Tax1-binding protein 1 homolog (Tax1bp1) in Rattus norvegicus

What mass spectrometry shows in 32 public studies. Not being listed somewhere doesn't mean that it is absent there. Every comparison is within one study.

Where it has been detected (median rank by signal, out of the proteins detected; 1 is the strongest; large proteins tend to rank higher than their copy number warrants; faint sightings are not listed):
- primitive heart tube  #2300 of 7100 (1 study)
- heart primordium  #2400 of 7200 (1 study)
- atrial cardiomyocytes  #1800 of 4400 (1 study)
- lateral septum  #1900 of 3800 (1 study)
- cardiac fibroblasts  #1600 of 2800 (1 study)
- INS-1 832/13 cells  #1800 of 3200 (1 study)
- testis  #1800 of 2900 (3 studies, 1800 to 2600)
- neurointermediate lobe of pituitary  #3000 of 7400 (2 studies, 2600 to 3400)
- heart  #2900 of 6700 (1 study)
- cerebellum molecular layer  #2600 of 5100 (1 study)
- NR8383 cells  #2800 of 6000 (1 study)
- spinal cord  #2900 of 6200 (3 studies, 2700 to 4000)
- hippocampus  #3200 of 6800 (4 studies, 2800 to 4500)
- prostate  #2400 of 3900 (1 study)
- cerebellar white matter  #2800 of 4900 (1 study)
- INS-1E cells  #4000 of 10000 (1 study)
- frontal cortex  #3300 of 5800 (2 studies, 3000 to 3600)
- medial prefrontal cortex  #3000 of 4500 (1 study)
- left atrium  #3400 of 5600 (1 study)
- spermatids  #3000 of 4200 (1 study)
- right atrium  #3500 of 5700 (1 study)
- kidney  #4100 of 7600 (2 studies, 4000 to 4300)
- left ventricle  #3500 of 5400 (1 study)
- right ventricle  #3600 of 5300 (1 study)
- bone marrow mesenchymal stromal cells  #4400 of 7300 (1 study)

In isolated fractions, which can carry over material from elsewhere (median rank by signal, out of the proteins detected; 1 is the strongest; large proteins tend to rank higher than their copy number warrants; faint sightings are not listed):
- INS-1E cells, nucleus  #2300 of 9300 (1 study)

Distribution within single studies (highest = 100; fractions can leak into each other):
- fractions of INS-1E cells: nucleus 100, cytoplasm 86, whole 42, membranes 10

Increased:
- thapsigargin 200 nM (24 h) vs untreated — rat INS-1E insulinoma cells — 2.3x (n=2)
- iE-DAP with CDX vs iE-DAP alone — rat alveolar macrophage NR8383 cells — 1.9x (n=4)

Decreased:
- 3 days of differentiation vs undifferentiated myoblasts — membrane-enriched fraction of rat L6 myoblast cell line differentiated into myotubes — 1.4x (n=3)

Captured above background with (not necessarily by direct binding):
- AKAP2 immunoprecipitation vs control IgG — anti-AKAP2 immunoprecipitations from primary rat cardiac fibroblasts — 58x (n=3)

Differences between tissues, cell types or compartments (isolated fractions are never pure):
- cardiac fibroblasts vs cardiomyocytes — Rattus norvegicus — 2x higher (n=3)
- membrane fraction vs total lysate — Rattus norvegicus INS-1E cells — 5.3x lower (n=3)
- nucleus vs total lysate — Rattus norvegicus INS-1E cells — 2.3x higher (n=3)
- testis vs kidney — Rattus norvegicus — 4.1x higher (n=4)